Haemolymph metabolites in male versus female Cherax tenuimanus crayfish before mate pairing

Adult male and female Margaret River hairy marron, an endangered freshwater crayfish, were housed singly in aquaria during the breeding season. Haemolymph from the ventral sinus was compared between the sexes before any animal was paired with a mate. Metabolites were measured by reversed-phase LC-MS in negative ion mode.

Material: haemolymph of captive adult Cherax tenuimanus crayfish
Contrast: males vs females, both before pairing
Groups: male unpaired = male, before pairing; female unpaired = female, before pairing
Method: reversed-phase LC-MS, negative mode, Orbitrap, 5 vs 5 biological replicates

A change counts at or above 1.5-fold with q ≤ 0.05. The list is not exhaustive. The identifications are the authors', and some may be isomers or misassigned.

Of 14 compounds compared, none was higher and 5 lower in “male unpaired” than in “female unpaired”.

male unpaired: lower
Kynurenic acid: 64-fold; Deoxyinosine: 43-fold; UMP: 9.8-fold; Inosine: 3.4-fold; Tryptophan: 2.4-fold.

Males have much lower kynurenic acid and deoxyinosine than females, and lower UMP, inosine and tryptophan. Kynurenic acid and tryptophan both belong to the tryptophan–kynurenine pathway.